# Mus musculus Lyz1 – Lysozyme C-1

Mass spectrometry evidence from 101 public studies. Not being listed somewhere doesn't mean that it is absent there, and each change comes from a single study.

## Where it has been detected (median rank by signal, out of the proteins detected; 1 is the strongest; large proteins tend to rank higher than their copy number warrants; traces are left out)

- Paneth cells (Mus musculus with Salmonella enterica)  rank 2 of 4600 (1 study)
- Paneth cells  rank 5 of 4600 (1 study)
- intestinal organoids  rank 17 of 4600 (3 studies, 15 to 170)
- peritoneal macrophages  rank 60 of 6800 (1 study)
- small intestine  rank 71 of 6900 (1 study)
- splenic red pulp macrophages  rank 98 of 6400 (1 study)
- bronchoalveolar lavage fluid  rank 50 of 690 (4 studies, 32 to 170)
- ileum  rank 120 of 3600 (2 studies, 100 to 140)
- intestinal crypt (Paneth cell-enriched)  rank 100 of 1000 (1 study)
- ileum (Mus musculus with Schistosoma mansoni)  rank 130 of 1100 (1 study)
- bone marrow-derived dendritic cells  rank 250 of 2600 (1 study)
- bone marrow-derived macrophages (Mus musculus with Mycobacterium avium)  rank 380 of 2100 (1 study)
- intestinal dendritic cells  rank 200 of 580 (1 study)
- jejunum  rank 740 of 5400 (3 studies, 89 to 1900)
- intestine  rank 980 of 7600 (3 studies, 130 to 4400)
- skeletal muscle fibers  rank 460 of 1700 (2 studies, 240 to 680)
- cecum  rank 810 of 4200 (1 study)
- bone marrow-derived dendritic cells (Mus musculus with Murine coronavirus)  rank 730 of 2600 (1 study)
- urine  rank 550 of 1300 (2 studies, 290 to 800)
- feces  rank 520 of 990 (1 study)
- small intestine epithelium  rank 1100 of 4200 (2 studies, 24 to 2200)
- lung  rank 1300 of 5800 (9 studies, middle half 900 to 2700)
- intestinal smooth muscle  rank 560 of 960 (1 study)
- cone photoreceptors  rank 640 of 1100 (1 study)
- blood myeloid cells  rank 1600 of 6000 (1 study)
- pancreatic epithelial cells  rank 1500 of 5400 (1 study)
- Hoxb8-FL cells  rank 1200 of 2600 (1 study)
- colon (Mus musculus with Citrobacter rodentium)  rank 1800 of 4700 (1 study)
- nucleus pulposus  rank 1700 of 4300 (1 study)
- late 1-cell embryo  rank 1900 of 5200 (2 studies, 1300 to 2500)
- late 2-cell embryo  rank 2000 of 5200 (2 studies, 1600 to 2300)
- RAW264.7 cells (Mus musculus with Streptococcus suis)  rank 1500 of 2800 (1 study)
- blastocyst  rank 2000 of 5200 (2 studies, 1800 to 2200)
- blood basophils  rank 1700 of 3700 (1 study)
- liver-recruited macrophages  rank 2000 of 4600 (1 study)
- thoracic aorta  rank 2800 of 7900 (1 study)
- lung neutrophils  rank 2000 of 4000 (2 studies, 1300 to 2800)
- RAW264.7 cells  rank 2300 of 5100 (4 studies, 240 to 3600)
- glomerulus  rank 2800 of 7400 (2 studies, 1100 to 4400)
- saliva  rank 1700 of 2700 (1 study)
- MII oocytes  rank 2700 of 5200 (2 studies, 2400 to 2900)
- colon  rank 3300 of 7400 (2 studies, 2400 to 4200)
- distal colon  rank 3200 of 6000 (1 study)
- cultured microglia  rank 3500 of 7000 (1 study)
- CD4+ T cells  rank 3700 of 7500 (2 studies, 3200 to 4100)
- brain endothelial cells  rank 3200 of 5500 (1 study)
- microglia  rank 3600 of 7000 (5 studies, 810 to 4100)
- peritoneal exudate cells  rank 3000 of 4700 (1 study)
- bone marrow-derived macrophages  rank 3600 of 6200 (4 studies, 320 to 4200)
- NIH-3T3 cells  rank 3800 of 6800 (1 study)
- kidney  rank 4000 of 7400 (5 studies, 690 to 5200)
- CD8+ T cells  rank 4400 of 7400 (2 studies, 4200 to 4500)
- spleen  rank 4800 of 8300 (1 study)
- ovary  rank 4100 of 5900 (1 study)
- spinal cord macrophages  rank 5100 of 8400 (1 study)

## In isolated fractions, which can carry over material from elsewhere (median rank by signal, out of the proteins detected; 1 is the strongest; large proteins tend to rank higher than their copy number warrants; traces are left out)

- RAW264.7 cells, phagosomes  rank 35 of 2800 (1 study)
- blood plasma, extracellular vesicles  rank 200 of 1500 (1 study)
- RAW264.7 cells, exosomes  rank 190 of 790 (1 study)
- retina, membranes  rank 460 of 4200 (1 study)
- lung, extracellular vesicles  rank 460 of 3600 (1 study)
- RAW264.7 cells, extracellular vesicles  rank 250 of 930 (1 study)
- blood serum, depleted of abundant proteins  rank 380 of 1700 (2 studies, 180 to 580)
- bone marrow neutrophils, neutrophil extracellular traps (Mus musculus with SFTS virus)  rank 670 of 4200 (1 study)
- bone marrow neutrophils, neutrophil extracellular traps  rank 930 of 4600 (1 study)
- lung, nuclear extract  rank 1500 of 7400 (1 study)

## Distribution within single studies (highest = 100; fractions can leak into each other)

- intestinal crypt (Paneth cell-enriched) 100, intestinal smooth muscle 17, intestinal villus 6
- kidney 100, liver 13, brain 6

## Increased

- cerebrospinal fluid of mice; A30P alpha-synuclein transgenic vs wild type, at 18 months of age: 20-fold (n=6)
- cerebrospinal fluid of mice; 18 months vs 3 months of age, A30P transgenic: quantified only in A30P 18 mo (n=6)
- intestinal crypts from 100-day-old Apc+/Min mice; Stard7 intestinal epithelial knockout vs Stard7 floxed control, in Apc+/Min mice: 5.7-fold (n=5)
- mouse small intestinal organoids grown in culture; hymeglusin vs untreated control: 1.7-fold (n=3)
- kidney lysosomal fractions of mice; AEP knockout vs wild type: quantified only in AEP knockout (n=3)
- liver of mice; CDAHFD vs regular chow: 2.8-fold (n=6)
- proximal colon of mice; treated vs untreated: 4.6-fold (n=8)
- sciatic nerve of C57BL/6J mice; 14-week-old vs 4-week-old females: 2.1-fold (n=3)
- spleen of C57BL/6J mice; 4 weeks vs 1 week of age: 2.6-fold (n=10)
- 24 h urine collections from adult LRP2(fl/fl);apoE-Cre mice; proximal tubule megalin deletion vs Cre-negative control, before cardiac arrest and CPR: 4.5-fold (n=2)

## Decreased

- B cells purified from lymph nodes of adult C57BL/6 mice; anti-IgM + IL-4 (40 h) vs naive: 2.7-fold (n=3)
- membrane fraction of bone marrow cells from INR leukemic mice cultured ex vivo; methyl beta-cyclodextrin (24 h) vs vehicle: 2.9-fold (n=3)
- GM-CSF-induced bone marrow-derived dendritic cells from mice; MHV-A59 infection (16 h) vs mock: 3.9-fold (n=3)
- GM-CSF-induced bone marrow-derived dendritic cells from mice; MHV-A59 infection (24 h) vs mock: 4.6-fold (n=3)
- bronchoalveolar lavage fluid of mice after intratracheal instillation; carbon black (162 µg, day 1) vs vehicle control: 2.8-fold (n=3)
- bronchoalveolar lavage fluid of mice; LPS (48 h) vs unchallenged, wild type mice: 5.7-fold
- bronchoalveolar lavage fluid of mice; LPS (48 h) vs unchallenged, mannose receptor knockout mice: 3.7-fold
- primary CD4+ T cells from mice transduced with an empty vector; CD3/CD28 activation for 24 h vs non-stimulated, empty vector: 2.1-fold (n=4)
- cerebrospinal fluid of 3-month-old C57BL/6J mice; pexidartinib (PLX3397) microglia depletion vs untreated control: 8.8-fold (n=9)
- medium conditioned for 24 h by gonadal white adipose tissue adipocytes from high-fat-diet-fed mice; medium from Atg7 knockout adipocytes vs medium from wild type adipocytes, both on high-fat diet: 2-fold (n=4)
- small intestinal organoids from VillinCreER T2 Cdk8 flox/flox Cdk19 knockout mice; 4-OHT-induced Cdk8 deletion (Cdk8/19 knockout) vs ethanol vehicle: 1.8-fold (n=3)
- lung tissue of mice; bleomycin vs saline, in Vcan heterozygous mice: 3.6-fold (n=3)
- serum-free conditioned medium of mouse RAW264.7 macrophage cells; DMXAA (4 h) vs DMSO: 5.4-fold (n=3)
- mouse RAW264.7 macrophage cell line; IFN-γ and LPS (24 h) vs untreated: 3.8-fold (n=3, technical repeats)
- phagosomes isolated from RAW264.7 mouse macrophages; IFN-γ activation vs resting: 2-fold (n=3)

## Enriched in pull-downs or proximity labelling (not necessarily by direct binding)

- antibody-guided proximity-labeling pull-downs from mouse RAW264.7 macrophage cells; SSBP1 antibody vs PABPC1 antibody: 2.9-fold (n=3)

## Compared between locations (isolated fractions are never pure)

- laser-capture microdissected regions of mouse small intestine; crypt region (Paneth cell-enriched) vs villi: 17-fold higher (n=3)
- laser-capture microdissected regions of mouse small intestine; crypt region (Paneth cell-enriched) vs smooth muscle: 6-fold higher (n=3)
- Mus musculus; liver vs brain: 2.3-fold higher (n=2)
- Mus musculus nuclear extract; lung vs liver, ZT7: quantified only in Lung ZT7 (n=3)
- Mus musculus nuclear extract; lung vs liver, ZT10: 11-fold higher (n=3)
- Mus musculus; pDC vs cDC1: 2.8-fold lower (n=4)